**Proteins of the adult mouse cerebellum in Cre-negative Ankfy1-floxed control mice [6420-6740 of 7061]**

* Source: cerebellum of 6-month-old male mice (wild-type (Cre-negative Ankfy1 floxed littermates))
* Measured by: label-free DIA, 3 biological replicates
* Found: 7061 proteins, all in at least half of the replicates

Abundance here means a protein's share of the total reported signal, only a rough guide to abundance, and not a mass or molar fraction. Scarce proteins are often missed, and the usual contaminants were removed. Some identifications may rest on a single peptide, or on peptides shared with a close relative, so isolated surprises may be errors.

6420. Msl3 (MSL complex subunit 3) [Q9WVG9]  1.8 ppm
6421. Hcn3 (Potassium/sodium hyperpolarization-activated cyclic nucleotide-gated channel 3) [O88705]  1.8 ppm
6422. Dact3 (Dapper homolog 3) [Q0PHV7]  1.8 ppm
6423. Exosc2 (Exosome complex component RRP4) [Q8VBV3]  1.8 ppm
6424. Thra (Thyroid hormone receptor alpha) [P63058]  1.8 ppm
6425. Fkbpl (FK506-binding protein-like) [O35450]  1.8 ppm
6426. Mamld1 (Mastermind-like domain-containing protein 1) [P0C6A2]  1.8 ppm
6427. Ppp2r1b (Serine/threonine-protein phosphatase 2A 65 kDa regulatory subunit A beta isoform) [Q7TNP2]  1.8 ppm
6428. Gemin8 (Gem-associated protein 8) [Q8BHE1]  1.8 ppm
6429. Ptpn5 (Tyrosine-protein phosphatase non-receptor type 5) [P54830]  1.8 ppm
6430. Hspa14 (Heat shock 70 kDa protein 14) [Q99M31]  1.8 ppm
6431. Ptprt (Receptor-type tyrosine-protein phosphatase T) [Q99M80]  1.8 ppm
6432. Fbln5 (Fibulin-5) [Q9WVH9]  1.8 ppm
6433. Dcaf8 (DDB1- and CUL4-associated factor 8) [Q8N7N5]  1.8 ppm
6434. Med17 (Mediator of RNA polymerase II transcription subunit 17) [Q8VCD5]  1.8 ppm
6435. Grm7 (Metabotropic glutamate receptor 7) [Q68ED2]  1.8 ppm
6436. Med20 (Mediator of RNA polymerase II transcription subunit 20) [Q9R0X0]  1.8 ppm
6437. Tmem94 (Transmembrane protein 94) [Q7TSH8]  1.8 ppm
6438. Yif1a (Protein YIF1A) [Q91XB7]  1.8 ppm
6439. Map3k13 (Mitogen-activated protein kinase kinase kinase 13) [Q1HKZ5]  1.8 ppm
6440. Tgfb1i1 (Transforming growth factor beta-1-induced transcript 1 protein) [Q62219]  1.8 ppm
6441. Igdcc4 (Immunoglobulin superfamily DCC subclass member 4) [Q9EQS9]  1.8 ppm
6442. Stk11ip (Serine/threonine-protein kinase 11-interacting protein) [Q3TAA7]  1.8 ppm
6443. Nudt7 (Peroxisomal coenzyme A diphosphatase NUDT7) [Q99P30]  1.8 ppm
6444. Lpin2 (Phosphatidate phosphatase LPIN2) [Q99PI5]  1.8 ppm
6445. Slc26a6 (Solute carrier family 26 member 6) [Q8CIW6]  1.8 ppm
6446. Serpina1d (Alpha-1-antitrypsin 1-4) [Q00897]  1.8 ppm
6447. Nab1 (NGFI-A-binding protein 1) [Q61122]  1.8 ppm
6448. Usp33 (Ubiquitin carboxyl-terminal hydrolase 33) [Q8R5K2]  1.8 ppm
6449. Meis1 (Homeobox protein Meis1) [Q60954]  1.8 ppm
6450. Itpr2 (Inositol 1,4,5-trisphosphate-gated calcium channel ITPR2) [Q9Z329]  1.8 ppm
6451. Clic5 (Chloride intracellular channel protein 5) [Q8BXK9]  1.8 ppm
6452. Grtp1 (Growth hormone-regulated TBC protein 1) [Q9D3N8]  1.7 ppm
6453. Rcsd1 (CapZ-interacting protein) [Q3UZA1]  1.7 ppm
6454. Nudt15 (Nucleotide triphosphate diphosphatase NUDT15) [Q8BG93]  1.7 ppm
6455. Smpdl3a (Cyclic GMP-AMP phosphodiesterase SMPDL3A) [P70158]  1.7 ppm
6456. Cir1 (Corepressor interacting with RBPJ 1) [Q9DA19]  1.7 ppm
6457. Smurf2 (E3 ubiquitin-protein ligase SMURF2) [A2A5Z6]  1.7 ppm
6458. Asb6 (Ankyrin repeat and SOCS box protein 6) [Q91ZU1]  1.7 ppm
6459. Eif2ak2 (Interferon-induced, double-stranded RNA-activated protein kinase) [Q03963]  1.7 ppm
6460. Usp45 (Ubiquitin carboxyl-terminal hydrolase 45) [Q8K387]  1.7 ppm
6461. Ss18l1 (Calcium-responsive transactivator) [Q8BW22]  1.7 ppm
6462. Sobp (Sine oculis-binding protein homolog) [Q0P5V2]  1.7 ppm
6463. Ints12 (Integrator complex subunit 12) [Q9D168]  1.7 ppm
6464. Spry2 (Protein sprouty homolog 2) [Q9QXV8]  1.7 ppm
6465. Grwd1 (Glutamate-rich WD repeat-containing protein 1) [Q810D6]  1.7 ppm
6466. Pnpla7 (Patatin-like phospholipase domain-containing protein 7) [A2AJ88]  1.7 ppm
6467. Plxnd1 (Plexin-D1) [Q3UH93]  1.7 ppm
6468. Tor3a (Torsin-3A) [Q9ER38]  1.7 ppm
6469. LRWD1 (Leucine-rich repeat and WD repeat-containing protein 1) [Q8BUI3]  1.7 ppm
6470. Tmem59 (Transmembrane protein 59) [Q9QY73]  1.7 ppm
6471. Slc35f1 (Solute carrier family 35 member F1) [Q8BGK5]  1.7 ppm
6472. Triap1 (TP53-regulated inhibitor of apoptosis 1) [Q9D8Z2]  1.7 ppm
6473. Klhl3 (Kelch-like protein 3) [E0CZ16]  1.7 ppm
6474. Gprasp2 (G-protein coupled receptor-associated sorting protein 2) [Q8BUY8]  1.7 ppm
6475. Gkap1 (G kinase-anchoring protein 1) [Q9JMB0]  1.7 ppm
6476. Mrc1 (Macrophage mannose receptor 1) [Q61830]  1.7 ppm
6477. Trub1 (Pseudouridylate synthase TRUB1) [Q8C0D0]  1.7 ppm
6478. Dnaaf5 (Dynein axonemal assembly factor 5) [B9EJR8]  1.7 ppm
6479. Tut7 (Terminal uridylyltransferase 7) [Q5BLK4]  1.7 ppm
6480. Casp6 (Caspase-6) [O08738]  1.7 ppm
6481. Zfand1 (AN1-type zinc finger protein 1) [Q8BFR6]  1.7 ppm
6482. Tasor (Protein TASOR) [Q69ZR9]  1.7 ppm
6483. Mrps12 (Small ribosomal subunit protein uS12m) [O35680]  1.7 ppm
6484. Lmbrd2 (G-protein coupled receptor-associated protein LMBRD2) [Q8C561]  1.7 ppm
6485. Sidt1 (SID1 transmembrane family member 1) [Q6AXF6]  1.7 ppm
6486. Timp3 (Metalloproteinase inhibitor 3) [P39876]  1.7 ppm
6487. Apba3 (Amyloid-beta A4 precursor protein-binding family A member 3) [O88888]  1.7 ppm
6488. Ptpru (Receptor-type tyrosine-protein phosphatase U) [B1AUH1]  1.7 ppm
6489. Brinp2 (BMP/retinoic acid-inducible neural-specific protein 2) [Q6DFY8]  1.7 ppm
6490. Xrcc6 (X-ray repair cross-complementing protein 6) [P23475]  1.7 ppm
6491. Cacnb2 (Voltage-dependent L-type calcium channel subunit beta-2) [Q8CC27]  1.7 ppm
6492. Hcfc2 (Host cell factor 2) [Q9D968]  1.7 ppm
6493. Kctd16 (BTB/POZ domain-containing protein KCTD16) [Q5DTY9]  1.7 ppm
6494. H6pd (GDH/6PGL endoplasmic bifunctional protein) [Q8CFX1]  1.7 ppm
6495. Caskin2 (Caskin-2) [Q8VHK1]  1.7 ppm
6496. Ap5b1 (AP-5 complex subunit beta-1) [Q3TAP4]  1.6 ppm
6497. Foxk1 (Forkhead box protein K1) [P42128]  1.6 ppm
6498. Rcn3 (Reticulocalbin-3) [Q8BH97]  1.6 ppm
6499. Frmpd1 (FERM and PDZ domain-containing protein 1) [A2AKB4]  1.6 ppm
6500. Fn1 (Fibronectin) [P11276]  1.6 ppm
6501. Ldb1 (LIM domain-binding protein 1) [P70662]  1.6 ppm
6502. Ift140 (Intraflagellar transport protein 140 homolog) [E9PY46]  1.6 ppm
6503. Stac2 (SH3 and cysteine-rich domain-containing protein 2) [Q8R1B0]  1.6 ppm
6504. Lsm1 (U6 snRNA-associated Sm-like protein LSm1) [Q8VC85]  1.6 ppm
6505. Dock10 (Dedicator of cytokinesis protein 10) [Q8BZN6]  1.6 ppm
6506. Prom2 (Prominin-2) [Q3UUY6]  1.6 ppm
6507. Atxn1l (Ataxin-1-like) [P0C7T6]  1.6 ppm
6508. Ca3 (Carbonic anhydrase 3) [P16015]  1.6 ppm
6509. Nmd3 (60S ribosomal export protein NMD3) [Q99L48]  1.6 ppm
6510. Ciao3 (Cytosolic iron-sulfur assembly component 3) [Q7TMW6]  1.6 ppm
6511. Prkcz (Protein kinase C zeta type) [Q02956]  1.6 ppm
6512. Rab40c (Ras-related protein Rab-40C) [Q8VHQ4]  1.6 ppm
6513. Riox1 (Ribosomal oxygenase 1) [Q9JJF3]  1.6 ppm
6514. Phf1 (PHD finger protein 1) [Q9Z1B8]  1.6 ppm
6515. Mt3 (Metallothionein-3) [P28184]  1.6 ppm
6516. Ccdc69 (Coiled-coil domain-containing protein 69) [Q3TCJ8]  1.6 ppm
6517. Nr2f1 (COUP transcription factor 1) [Q60632]  1.6 ppm
6518. Fem1b (Protein fem-1 homolog B) [Q9Z2G0]  1.6 ppm
6519. Ezh1 (Histone-lysine N-methyltransferase EZH1) [P70351]  1.6 ppm
6520. Med21 (Mediator of RNA polymerase II transcription subunit 21) [Q9CQ39]  1.6 ppm
6521. Fnip1 (Folliculin-interacting protein 1) [Q68FD7]  1.6 ppm
6522. Spout1 (28S rRNA (uridine-N(3))-methyltransferase) [Q3UHX9]  1.6 ppm
6523. Lims1 (LIM and senescent cell antigen-like-containing domain protein 1) [Q99JW4]  1.6 ppm
6524. Nectin2 (Nectin-2) [P32507]  1.6 ppm
6525. Pcsk2 (Neuroendocrine convertase 2) [P21661]  1.6 ppm
6526. Ehhadh (Peroxisomal bifunctional enzyme) [Q9DBM2]  1.6 ppm
6527. D2hgdh (D-2-hydroxyglutarate dehydrogenase, mitochondrial) [Q8CIM3]  1.6 ppm
6528. Tor1aip2 (Torsin-1A-interacting protein 2) [Q8BYU6]  1.6 ppm
6529. Mustn1 (Musculoskeletal embryonic nuclear protein 1) [Q99JI1]  1.6 ppm
6530. Taf5l (TAF5-like RNA polymerase II p300/CBP-associated factor-associated factor 65 kDa subunit 5L) [Q91WQ5]  1.6 ppm
6531. Znhit2 (Zinc finger HIT domain-containing protein 2) [Q9QY66]  1.6 ppm
6532. Ring1 (E3 ubiquitin-protein ligase RING1) [O35730]  1.6 ppm
6533. Fgf2 (Fibroblast growth factor 2) [P15655]  1.6 ppm
6534. Cdk5rap1 (Mitochondrial tRNA methylthiotransferase CDK5RAP1) [Q8BTW8]  1.6 ppm
6535. Cep95 (Centrosomal protein of 95 kDa) [Q8BVV7]  1.6 ppm
6536. Surf2 (Surfeit locus protein 2) [P09926]  1.6 ppm
6537. Ptprf (Receptor-type tyrosine-protein phosphatase F) [A2A8L5]  1.6 ppm
6538. B3galnt1 (UDP-GalNAc:beta-1,3-N-acetylgalactosaminyltransferase 1) [Q920V1]  1.6 ppm
6539. Pcnt (Pericentrin) [P48725]  1.6 ppm
6540. Phf8 (Histone lysine demethylase PHF8) [Q80TJ7]  1.6 ppm
6541. Casp1 (Caspase-1) [P29452]  1.6 ppm
6542. Ldhd (Probable D-lactate dehydrogenase, mitochondrial) [Q7TNG8]  1.6 ppm
6543. Bin2 (Bridging integrator 2) [D3Z6Q9]  1.6 ppm
6544. Kctd9 (BTB/POZ domain-containing protein KCTD9) [Q80UN1]  1.6 ppm
6545. Trmt1 (tRNA (guanine(26)-N(2))-dimethyltransferase) [Q3TX08]  1.6 ppm
6546. Vsig10 (V-set and immunoglobulin domain-containing protein 10) [D3YX43]  1.6 ppm
6547. Pipox (Peroxisomal sarcosine oxidase) [Q9D826]  1.6 ppm
6548. Ep300 (Histone acetyltransferase p300) [B2RWS6]  1.6 ppm
6549. Wdtc1 (WD and tetratricopeptide repeats protein 1) [Q80ZK9]  1.5 ppm
6550. Lrch3 (DISP complex protein LRCH3) [Q8BVU0]  1.5 ppm
6551. Golm1 (Golgi membrane protein 1) [Q91XA2]  1.5 ppm
6552. Atg13 (Autophagy-related protein 13) [Q91YI1]  1.5 ppm
6553. Phf6 (PHD finger protein 6) [Q9D4J7]  1.5 ppm
6554. Med16 (Mediator of RNA polymerase II transcription subunit 16) [Q6PGF3]  1.5 ppm
6555. Nup42 (Nucleoporin NUP42) [Q8CIC2]  1.5 ppm
6556. Dars2 (Aspartate--tRNA ligase, mitochondrial) [Q8BIP0]  1.5 ppm
6557. Q91WE4 (UPF0729 protein C18orf32 homolog)  1.5 ppm
6558. Ambra1 (Activating molecule in BECN1-regulated autophagy protein 1) [A2AH22]  1.5 ppm
6559. Sidt2 (SID1 transmembrane family member 2) [Q8CIF6]  1.5 ppm
6560. Etv1 (ETS translocation variant 1) [P41164]  1.5 ppm
6561. Ehmt1 (Histone-lysine N-methyltransferase EHMT1) [Q5DW34]  1.5 ppm
6562. Mug1 (Murinoglobulin-1) [P28665]  1.5 ppm
6563. Znf32 (Zinc finger protein 32) [Q80V23]  1.5 ppm
6564. Faim2 (Protein lifeguard 2) [Q8K097]  1.5 ppm
6565. Mast3 (Microtubule-associated serine/threonine-protein kinase 3) [Q3U214]  1.5 ppm
6566. Dctpp1 (dCTP pyrophosphatase 1) [Q9QY93]  1.5 ppm
6567. Prdm10 (PR domain zinc finger protein 10) [Q3UTQ7]  1.5 ppm
6568. Rassf5 (Ras association domain-containing protein 5) [Q5EBH1]  1.5 ppm
6569. Xpc (DNA repair protein complementing XP-C cells homolog) [P51612]  1.5 ppm
6570. Zhx2 (Zinc fingers and homeoboxes protein 2) [Q8C0C0]  1.5 ppm
6571. Fbxo9 (F-box only protein 9) [Q8BK06]  1.5 ppm
6572. Dennd1b (DENN domain-containing protein 1B) [Q3U1T9]  1.5 ppm
6573. Psme4 (Proteasome activator complex subunit 4) [Q5SSW2]  1.5 ppm
6574. Rgs19 (Regulator of G-protein signaling 19) [Q9CX84]  1.5 ppm
6575. Pphln1 (Periphilin-1) [Q8K2H1]  1.5 ppm
6576. Atxn3 (Ataxin-3) [Q9CVD2]  1.5 ppm
6577. Kbtbd4 (Kelch repeat and BTB domain-containing protein 4) [Q8R179]  1.5 ppm
6578. Lgals9 (Galectin-9) [O08573]  1.5 ppm
6579. Ptprc (Receptor-type tyrosine-protein phosphatase C) [P06800]  1.5 ppm
6580. Fkbp9 (Peptidyl-prolyl cis-trans isomerase FKBP9) [Q9Z247]  1.5 ppm
6581. Exoc6 (Exocyst complex component 6) [Q8R313]  1.4 ppm
6582. Zfp91 (E3 ubiquitin-protein ligase ZFP91) [Q62511]  1.4 ppm
6583. Stum (Protein stum homolog) [Q0VBF8]  1.4 ppm
6584. Lmo3 (LIM domain only protein 3) [Q8BZL8]  1.4 ppm
6585. Manea (Glycoprotein endo-alpha-1,2-mannosidase) [Q6NXH2]  1.4 ppm
6586. St3gal4 (CMP-N-acetylneuraminate-beta-galactosamide-alpha-2,3-sialyltransferase 4) [Q91Y74]  1.4 ppm
6587. Rft1 (Man(5)GlcNAc(2)-PP-dolichol translocation protein RFT1) [Q8C3B8]  1.4 ppm
6588. Ttf1 (Transcription termination factor 1) [Q62187]  1.4 ppm
6589. Dus2 (tRNA-dihydrouridine(20) synthase [NAD(P)+]-like) [Q9D7B1]  1.4 ppm
6590. Pex10 (Peroxisome biogenesis factor 10) [B1AUE5]  1.4 ppm
6591. Pam (Peptidyl-glycine alpha-amidating monooxygenase) [P97467]  1.4 ppm
6592. Sik2 (Serine/threonine-protein kinase SIK2) [Q8CFH6]  1.4 ppm
6593. Parm1 (Prostate androgen-regulated mucin-like protein 1 homolog) [Q923D3]  1.4 ppm
6594. Zcchc18 (Zinc finger CCHC domain-containing protein 18) [Q8VD24]  1.4 ppm
6595. Cmc2 (COX assembly mitochondrial protein 2 homolog) [Q8K199]  1.4 ppm
6596. Pdlim7 (PDZ and LIM domain protein 7) [Q3TJD7]  1.4 ppm
6597. Sorcs3 (VPS10 domain-containing receptor SorCS3) [Q8VI51]  1.4 ppm
6598. Retreg1 (Reticulophagy regulator 1) [Q8VE91]  1.4 ppm
6599. Rsrp1 (Arginine/serine-rich protein 1) [Q3UC65]  1.4 ppm
6600. Prr14 (Proline-rich protein 14) [Q7TPN9]  1.4 ppm
6601. Ing4 (Inhibitor of growth protein 4) [Q8C0D7]  1.4 ppm
6602. Ntan1 (Protein N-terminal asparagine amidohydrolase) [Q64311]  1.4 ppm
6603. Kcnj13 (Inward rectifier potassium channel 13) [P86046]  1.4 ppm
6604. Jtb (Protein JTB) [O88824]  1.4 ppm
6605. Tada3 (Transcriptional adapter 3) [Q8R0L9]  1.4 ppm
6606. Pdpn (Podoplanin) [Q62011]  1.4 ppm
6607. Mthfs (5-formyltetrahydrofolate cyclo-ligase) [Q9D110]  1.4 ppm
6608. S100a4 (Protein S100-A4) [P07091]  1.4 ppm
6609. Bcl9 (B-cell CLL/lymphoma 9 protein) [Q9D219]  1.4 ppm
6610. Setd2 (Histone-lysine N-methyltransferase SETD2) [E9Q5F9]  1.4 ppm
6611. Gna14 (Guanine nucleotide-binding protein subunit alpha-14) [P30677]  1.4 ppm
6612. Kifc1 (Kinesin-like protein KIFC1) [Q9QWT9]  1.4 ppm
6613. Trim36 (E3 ubiquitin-protein ligase Trim36) [Q80WG7]  1.4 ppm
6614. Sema4f (Semaphorin-4F) [Q9Z123]  1.4 ppm
6615. Nip7 (60S ribosome subunit biogenesis protein NIP7 homolog) [Q9CXK8]  1.4 ppm
6616. Atg4c (Cysteine protease ATG4C) [Q811C2]  1.4 ppm
6617. Usp13 (Ubiquitin carboxyl-terminal hydrolase 13) [Q5BKP2]  1.4 ppm
6618. Wdr73 (Integrator complex assembly factor WDR73) [Q9CWR1]  1.4 ppm
6619. Unc79 (Protein unc-79 homolog) [Q0KK59]  1.4 ppm
6620. Tmem132e (Transmembrane protein 132E) [Q6IEE6]  1.4 ppm
6621. Mthfd2l (Bifunctional methylenetetrahydrofolate dehydrogenase/cyclohydrolase 2, mitochondrial) [D3YZG8]  1.4 ppm
6622. Cdc123 (Translation initiation factor eIF2 assembly protein) [Q8CII2]  1.4 ppm
6623. Cops7b (COP9 signalosome complex subunit 7b) [Q8BV13]  1.4 ppm
6624. Nol10 (Nucleolar protein 10) [Q5RJG1]  1.4 ppm
6625. Ankrd13c (Ankyrin repeat domain-containing protein 13C) [Q3UX43]  1.4 ppm
6626. Foxp4 (Forkhead box protein P4) [Q9DBY0]  1.4 ppm
6627. Q9D937 (Uncharacterized protein C11orf98 homolog)  1.4 ppm
6628. Thada (tRNA (32-2'-O)-methyltransferase regulator THADA) [A8C756]  1.4 ppm
6629. Plxdc2 (Plexin domain-containing protein 2) [Q9DC11]  1.4 ppm
6630. Itgb2 (Integrin beta-2) [P11835]  1.3 ppm
6631. Cd34 (Hematopoietic progenitor cell antigen CD34) [Q64314]  1.3 ppm
6632. Fgd3 (FYVE, RhoGEF and PH domain-containing protein 3) [O88842]  1.3 ppm
6633. Thap12 (52 kDa repressor of the inhibitor of the protein kinase) [Q9CUX1]  1.3 ppm
6634. Epg5 (Ectopic P granules protein 5 homolog) [Q80TA9]  1.3 ppm
6635. Osbpl11 (Oxysterol-binding protein-related protein 11) [Q8CI95]  1.3 ppm
6636. N4bp3 (NEDD4-binding protein 3) [Q8C7U1]  1.3 ppm
6637. Qtrt2 (Queuine tRNA-ribosyltransferase accessory subunit 2) [B8ZXI1]  1.3 ppm
6638. Pum3 (Pumilio homolog 3) [Q8BKS9]  1.3 ppm
6639. Dgkd (Diacylglycerol kinase delta) [E9PUQ8]  1.3 ppm
6640. Nyap1 (Neuronal tyrosine-phosphorylated phosphoinositide-3-kinase adapter 1) [Q6PFX7]  1.3 ppm
6641. Orc5 (Origin recognition complex subunit 5) [Q9WUV0]  1.3 ppm
6642. Actr5 (Actin-related protein 5) [Q80US4]  1.3 ppm
6643. Trim24 (Transcription intermediary factor 1-alpha) [Q64127]  1.3 ppm
6644. Wdr75 (WD repeat-containing protein 75) [Q3U821]  1.3 ppm
6645. Clmp (CXADR-like membrane protein) [Q8R373]  1.3 ppm
6646. Gabra4 (Gamma-aminobutyric acid receptor subunit alpha-4) [Q9D6F4]  1.3 ppm
6647. Pigq (Phosphatidylinositol N-acetylglucosaminyltransferase subunit Q) [Q9QYT7]  1.3 ppm
6648. Patl1 (Protein PAT1 homolog 1) [Q3TC46]  1.3 ppm
6649. Sanbr (SANT and BTB domain regulator of class switch recombination) [Q68FF0]  1.3 ppm
6650. Rimbp2 (RIMS-binding protein 2) [Q80U40]  1.3 ppm
6651. Lynx1 (Ly-6/neurotoxin-like protein 1) [P0DP60]  1.3 ppm
6652. Syt13 (Synaptotagmin-13) [Q9EQT6]  1.3 ppm
6653. Ints2 (Integrator complex subunit 2) [Q80UK8]  1.3 ppm
6654. Pip5k1b (Phosphatidylinositol 4-phosphate 5-kinase type-1 beta) [P70181]  1.3 ppm
6655. Dcaf6 (DDB1- and CUL4-associated factor 6) [Q9DC22]  1.3 ppm
6656. Msantd2 (Myb/SANT-like DNA-binding domain-containing protein 2) [Q6NZR2]  1.3 ppm
6657. Trpc4ap (Short transient receptor potential channel 4-associated protein) [Q9JLV2]  1.3 ppm
6658. Virma (Protein virilizer homolog) [A2AIV2]  1.3 ppm
6659. Adcy3 (Adenylate cyclase type 3) [Q8VHH7]  1.3 ppm
6660. Wbp4 (WW domain-binding protein 4) [Q61048]  1.3 ppm
6661. Elf2 (ETS-related transcription factor Elf-2) [Q9JHC9]  1.3 ppm
6662. Irak1 (Interleukin-1 receptor-associated kinase 1) [Q62406]  1.3 ppm
6663. Plek (Pleckstrin) [Q9JHK5]  1.3 ppm
6664. Dpp4 (Dipeptidyl peptidase 4) [P28843]  1.3 ppm
6665. Tmc2 (Transmembrane channel-like protein 2) [Q8R4P4]  1.3 ppm
6666. Myof (Myoferlin) [Q69ZN7]  1.3 ppm
6667. Necab1 (N-terminal EF-hand calcium-binding protein 1) [Q8BG18]  1.3 ppm
6668. Gas6 (Growth arrest-specific protein 6) [Q61592]  1.3 ppm
6669. Cyp7b1 (Cytochrome P450 7B1) [Q60991]  1.3 ppm
6670. Klf9 (Krueppel-like factor 9) [O35739]  1.3 ppm
6671. Itga5 (Integrin alpha-5) [P11688]  1.3 ppm
6672. Bud13 (BUD13 homolog) [Q8R149]  1.2 ppm
6673. Lrrc20 (Leucine-rich repeat-containing protein 20) [Q8CI70]  1.2 ppm
6674. Mnat1 (CDK-activating kinase assembly factor MAT1) [P51949]  1.2 ppm
6675. Clip4 (CAP-Gly domain-containing linker protein 4) [Q8CI96]  1.2 ppm
6676. Idnk (Probable gluconokinase) [Q8R0J8]  1.2 ppm
6677. Fut9 (4-galactosyl-N-acetylglucosaminide 3-alpha-L-fucosyltransferase 9) [O88819]  1.2 ppm
6678. Kcna4 (Potassium voltage-gated channel subfamily A member 4) [Q61423]  1.2 ppm
6679. Rai1 (Retinoic acid-induced protein 1) [Q61818]  1.2 ppm
6680. Kri1 (Protein KRI1 homolog) [Q8VDQ9]  1.2 ppm
6681. Stk16 (Serine/threonine-protein kinase 16) [O88697]  1.2 ppm
6682. Rapgefl1 (Rap guanine nucleotide exchange factor-like 1) [Q68EF8]  1.2 ppm
6683. Ccdc117 (Coiled-coil domain-containing protein 117) [Q6PB51]  1.2 ppm
6684. Oxld1 (Oxidoreductase-like domain-containing protein 1) [Q9CR10]  1.2 ppm
6685. Palm3 (Paralemmin-3) [A2TJV2]  1.2 ppm
6686. Wipi1 (WD repeat domain phosphoinositide-interacting protein 1) [Q8R3E3]  1.2 ppm
6687. Fv1 (Friend virus susceptibility protein 1) [P70213]  1.2 ppm
6688. Zfyve21 (Zinc finger FYVE domain-containing protein 21) [Q8VCM3]  1.2 ppm
6689. Asb13 (Ankyrin repeat and SOCS box protein 13) [Q8VBX0]  1.2 ppm
6690. Tdrp (Testis development-related protein) [Q8C5P7]  1.2 ppm
6691. Ppfibp1 (Liprin-beta-1) [Q8C8U0]  1.2 ppm
6692. Acsl5 (Long-chain-fatty-acid--CoA ligase 5) [Q8JZR0]  1.2 ppm
6693. Cacnb1 (Voltage-dependent L-type calcium channel subunit beta-1) [Q8R3Z5]  1.2 ppm
6694. Lztr1 (Leucine-zipper-like transcriptional regulator 1) [Q9CQ33]  1.2 ppm
6695. Tor1b (Torsin-1B) [Q9ER41]  1.2 ppm
6696. Pabir1 (P2R1A-PPP2R2A-interacting phosphatase regulator 1) [Q9DB52]  1.2 ppm
6697. Ptprn (Receptor-type tyrosine-protein phosphatase-like N) [Q60673]  1.2 ppm
6698. Ski (Ski oncogene) [Q60698]  1.2 ppm
6699. Polg (DNA polymerase subunit gamma-1) [P54099]  1.2 ppm
6700. Rps24 (Small ribosomal subunit protein eS24) [P62849]  1.2 ppm
6701. Gtpbp6 (Putative GTP-binding protein 6) [Q3U6U5]  1.2 ppm
6702. Pno1 (RNA-binding protein PNO1) [Q9CPS7]  1.2 ppm
6703. Bri3 (Membrane protein BRI3) [P28662]  1.2 ppm
6704. Ift74 (Intraflagellar transport protein 74 homolog) [Q8BKE9]  1.2 ppm
6705. Cyb5d2 (Neuferricin) [Q5SSH8]  1.2 ppm
6706. Myt1l (Myelin transcription factor 1-like protein) [P97500]  1.2 ppm
6707. Stau2 (Double-stranded RNA-binding protein Staufen homolog 2) [Q8CJ67]  1.2 ppm
6708. Rfx1 (MHC class II regulatory factor RFX1) [P48377]  1.2 ppm
6709. Kctd5 (BTB/POZ domain-containing protein KCTD5) [Q8VC57]  1.2 ppm
6710. Dicer1 (Endoribonuclease Dicer) [Q8R418]  1.2 ppm
6711. Txnip (Thioredoxin-interacting protein) [Q8BG60]  1.2 ppm
6712. Itgam (Integrin alpha-M) [P05555]  1.2 ppm
6713. St18 (Suppression of tumorigenicity 18 protein) [Q80TY4]  1.2 ppm
6714. Ankrd49 (Ankyrin repeat domain-containing protein 49) [Q8VE42]  1.2 ppm
6715. Rpain (RPA-interacting protein) [Q9CWY9]  1.2 ppm
6716. Ssh3 (Protein phosphatase Slingshot homolog 3) [Q8K330]  1.2 ppm
6717. Mfsd10 (Major facilitator superfamily domain-containing protein 10) [Q9D2V8]  1.2 ppm
6718. Ypel3 (Protein yippee-like 3) [P61237]  1.2 ppm
6719. Myo16 (Unconventional myosin-XVI) [Q5DU14]  1.1 ppm
6720. Rad18 (E3 ubiquitin-protein ligase RAD18) [Q9QXK2]  1.1 ppm
6721. Mettl17 (Ribosome assembly protein METTL17, mitochondrial) [Q3U2U7]  1.1 ppm
6722. Ptgr1 (Prostaglandin reductase 1) [Q91YR9]  1.1 ppm
6723. Ddx24 (ATP-dependent RNA helicase DDX24) [Q9ESV0]  1.1 ppm
6724. Bcl10 (B-cell lymphoma/leukemia 10) [Q9Z0H7]  1.1 ppm
6725. Trip4 (Activating signal cointegrator 1) [Q9QXN3]  1.1 ppm
6726. Plcxd2 (PI-PLC X domain-containing protein 2) [B2RXA1]  1.1 ppm
6727. Tmem67 (Meckelin) [Q8BR76]  1.1 ppm
6728. Tpcn1 (Two pore calcium channel protein 1) [Q9EQJ0]  1.1 ppm
6729. Mthfr (Methylenetetrahydrofolate reductase (NADPH)) [Q9WU20]  1.1 ppm
6730. Npr2 (Atrial natriuretic peptide receptor 2) [Q6VVW5]  1.1 ppm
6731. Mrpl53 (Large ribosomal subunit protein mL53) [Q9D1H8]  1.1 ppm
6732. Rassf2 (Ras association domain-containing protein 2) [Q8BMS9]  1.1 ppm
6733. Mkrn1 (E3 ubiquitin-protein ligase makorin-1) [Q9QXP6]  1.1 ppm
6734. Cachd1 (VWFA and cache domain-containing protein 1) [Q6PDJ1]  1.1 ppm
6735. Fermt3 (Fermitin family homolog 3) [Q8K1B8]  1.1 ppm
6736. Arb2a (Cotranscriptional regulator ARB2A) [Q3TNH5]  1.1 ppm
6737. Plod1 (Procollagen-lysine,2-oxoglutarate 5-dioxygenase 1) [Q9R0E2]  1.1 ppm
6738. Ralgapa2 (Ral GTPase-activating protein subunit alpha-2) [A3KGS3]  1.1 ppm
6739. R3hcc1l (Coiled-coil domain-containing protein R3HCC1L) [Q8BJM3]  1.1 ppm
6740. Shisa7 (Protein shisa-7) [Q8C3Q5]  1.1 ppm